**Oryctolagus cuniculus A0A5F9CJJ5 HATPase_c domain-containing protein**

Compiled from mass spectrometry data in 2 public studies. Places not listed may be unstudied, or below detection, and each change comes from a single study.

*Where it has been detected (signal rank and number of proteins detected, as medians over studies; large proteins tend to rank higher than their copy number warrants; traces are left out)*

* heart left ventricle	no. 620 of 4300 (1 study)
* liver	no. 710 of 1100 (1 study)
* liver (Oryctolagus cuniculus with Rabbit haemorrhagic disease virus)	no. 760 of 1200 (1 study)